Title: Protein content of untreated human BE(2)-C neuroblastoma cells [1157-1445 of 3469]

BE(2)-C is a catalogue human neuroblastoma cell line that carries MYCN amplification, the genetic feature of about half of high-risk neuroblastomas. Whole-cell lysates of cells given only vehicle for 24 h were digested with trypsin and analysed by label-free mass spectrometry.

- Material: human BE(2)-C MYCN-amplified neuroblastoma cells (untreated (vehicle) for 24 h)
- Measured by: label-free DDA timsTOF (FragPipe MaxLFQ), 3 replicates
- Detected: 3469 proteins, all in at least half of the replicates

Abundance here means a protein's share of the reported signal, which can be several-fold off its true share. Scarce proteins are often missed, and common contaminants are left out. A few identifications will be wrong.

Gene name	Share (ppm)	Found in
ROMO1	190	3/3
SKIC8	190	3/3
ELAVL3	190	3/3
ACAA2	190	3/3
IDH3A	190	3/3
MFAP1	190	3/3
GNL3	190	3/3
OCIAD1	190	3/3
SSRP1	190	3/3
PRMT5	190	3/3
RFC3	190	3/3
RAB2B	190	3/3
SETDB1	190	3/3
IARS2	190	3/3
ZMAT4	190	3/3
KTN1	190	3/3
SUGT1	190	3/3
PPP2R2A	190	3/3
XPNPEP3	190	3/3
CTNNA1	190	3/3
PSAP	190	3/3
PFKP	190	3/3
EBNA1BP2	190	3/3
TMA7	190	3/3
ZNF207	190	3/3
FAU	190	3/3
PPIL2	190	3/3
FIS1	190	3/3
CNOT1	190	3/3
NCAPD2	190	3/3
FAM50A	190	3/3
ARPC4	190	3/3
NDUFV2	190	3/3
U2SURP	190	3/3
CRIP1	190	3/3
QARS1	190	3/3
PEPD	190	3/3
MAPK1	190	3/3
RPA1	190	3/3
MRPL44	190	3/3
NIT2	190	3/3
TMOD2	190	3/3
ACBD6	190	3/3
PQBP1	190	3/3
LSM12	190	3/3
DNAJC7	190	3/3
SKP1	190	3/3
WDR43	190	3/3
STMN2	190	3/3
TOMM34	190	3/3
PRKACA	190	3/3
SNRPA1	190	3/3
ARHGAP21	190	2/3
NSUN2	190	3/3
CUL1	190	3/3
NOP14	180	3/3
PRPF31	180	3/3
RPL37	180	3/3
HIBADH	180	3/3
TH	180	3/3
ACADSB	180	3/3
NAE1	180	3/3
OCRL	180	3/3
CDK5RAP2	180	2/3
TSR1	180	3/3
MTA1	180	3/3
NMT1	180	3/3
TPD52L2	180	3/3
GET3	180	3/3
TPR	180	3/3
FDFT1	180	3/3
GTF3C1	180	3/3
PDCD6IP	180	3/3
SART3	180	3/3
NAT14	180	3/3
MTHFD1L	180	3/3
SEC61A1	180	3/3
NT5DC2	180	3/3
PSMD5	180	3/3
COPS6	180	3/3
RBM8A	180	3/3
ADD1	180	3/3
RFC2	180	3/3
PPP2R5C	180	3/3
PRDX5	180	3/3
CNP	180	3/3
LONP1	180	3/3
NDUFA6	180	3/3
COPS3	180	3/3
PTPN11	180	3/3
BCKDHB	180	3/3
EIF5B	180	3/3
PTK7	180	3/3
ALDH9A1	180	3/3
HSPB1	180	3/3
RCN1	180	3/3
DYNC1LI1	180	3/3
HUWE1	180	3/3
CUL3	180	3/3
UBXN7	180	3/3
PRPSAP2	180	3/3
UBQLN1	180	3/3
NIPSNAP1	180	3/3
CTTN	180	3/3
TERF2IP	180	3/3
MOB1B	180	3/3
TBC1D4	180	3/3
TRIM2	180	3/3
SF3A2	180	3/3
MRE11	180	3/3
PRKCA	180	3/3
EIF4E	180	3/3
BZW1	180	3/3
CSNK2A2	180	3/3
CUL5	180	3/3
CLINT1	180	3/3
PGLS	180	3/3
NDUFA8	180	3/3
TOP2B	180	3/3
PTK2	180	3/3
COA6	180	3/3
HIKESHI	180	3/3
RIF1	180	3/3
CCDC25	180	3/3
GOLIM4	180	3/3
MAP1LC3B2	180	3/3
SYAP1	180	3/3
TWF1	180	3/3
MRPS7	180	3/3
MSH6	180	3/3
UBTF	170	3/3
PPIL1	170	3/3
ADRM1	170	3/3
CADM1	170	3/3
NUP205	170	3/3
CEBPZ	170	3/3
ANKRD17	170	3/3
MCMBP	170	3/3
TIMM9	170	3/3
APMAP	170	3/3
COX17	170	3/3
LIN28B	170	3/3
CPNE1	170	3/3
YLPM1	170	3/3
DNAJC9	170	3/3
RPF2	170	3/3
SH3BGRL3	170	3/3
CMPK1	170	3/3
DIABLO	170	3/3
MAP2K2	170	3/3
NUP153	170	3/3
BAZ1B	170	3/3
COPZ1	170	3/3
SMARCD1	170	3/3
ARPC2	170	3/3
CNOT9	170	3/3
DENR	170	3/3
PHYHIPL	170	3/3
NDUFA10	170	3/3
UBQLN2	170	3/3
POLR2C	170	3/3
HSPBP1	170	3/3
CNTN1	170	3/3
RBM28	170	3/3
API5	170	3/3
RPRD1B	170	3/3
IDI1	170	3/3
MRPL48	170	3/3
RAE1	170	3/3
PFKL	170	3/3
VAT1	170	3/3
ARL1	170	3/3
LIG1	170	3/3
ZNF428	170	3/3
ENSA	170	3/3
NME1	170	3/3
TACO1	170	3/3
TMA16	170	3/3
PMS2	170	3/3
PLS3	170	3/3
GTPBP4	170	3/3
COPS8	170	3/3
PPP2R5E	170	3/3
PYCR1	170	3/3
AQR	170	3/3
NDUFS2	170	3/3
PPT1	170	3/3
CORO7	170	3/3
ATG3	170	3/3
PGM2	170	3/3
USP10	170	3/3
CCDC124	170	3/3
GPHN	170	3/3
PYM1	170	3/3
MACROD1	170	3/3
PFDN1	170	3/3
PPIF	170	3/3
ARGLU1	170	3/3
POLR2J	170	3/3
EIF4A2	170	3/3
PTGES2	170	3/3
CDKN2AIP	170	2/3
UTP15	170	3/3
PACSIN2	170	3/3
ZNF326	170	3/3
CCDC47	170	3/3
PDSS2	170	3/3
SAR1B	170	3/3
RNPEP	170	3/3
TBRG4	170	3/3
UMPS	170	3/3
PIN4	170	3/3
ENAH	170	3/3
NDUFAF2	170	3/3
UBXN1	170	3/3
COMT	160	3/3
SRSF5	160	3/3
STAU1	160	3/3
NTPCR	160	3/3
CPLX2	160	3/3
MRPL27	160	3/3
DNAJC8	160	3/3
IMPDH1	160	3/3
CCDC85C	160	3/3
C12orf57	160	3/3
FOXK1	160	3/3
NPLOC4	160	3/3
BTF3L4	160	3/3
ENY2	160	3/3
IQGAP1	160	3/3
PICALM	160	3/3
SPTLC2	160	3/3
TECR	160	3/3
CCDC12	160	3/3
CNPY3	160	3/3
MYL12B	160	3/3
LTV1	160	3/3
CYC1	160	3/3
WDR82	160	3/3
HSD17B4	160	3/3
RBM12	160	3/3
PDCD11	160	3/3
CUL4A	160	3/3
ME2	160	3/3
KPNA6	160	3/3
HDHD5	160	3/3
PNN	160	3/3
SCRIB	160	3/3
UBA5	160	3/3
DNM2	160	3/3
IPO4	160	3/3
NLE1	160	3/3
GDAP1L1	160	3/3
EEFSEC	160	3/3
SDF4	160	3/3
DARS2	160	3/3
TBL1XR1	160	3/3
RAD21	160	3/3
G6PD	160	3/3
SNX12	160	3/3
DECR1	160	3/3
SMARCE1	160	3/3
UBFD1	160	3/3
POLR2E	160	3/3
ABI2	160	3/3
STRA6	160	3/3
TRMT6	160	3/3
TRMT61A	160	3/3
TBC1D15	160	3/3
STAU2	160	3/3
POLR1C	160	3/3
GRHPR	160	3/3
SORCS1	160	3/3
NCBP2	160	3/3
GLRX5	160	3/3
SMARCD2	160	3/3
NSF	160	3/3
TRMT10C	160	3/3
DDAH1	160	3/3
PDCD6	160	3/3
TXNL1	160	3/3
ECH1	160	3/3
BCL2L13	160	3/3
CCND1	160	3/3
SERPINH1	160	3/3
DYNC1I2	160	3/3
NAA50	160	3/3
CPPED1	160	3/3
MAB21L1	160	3/3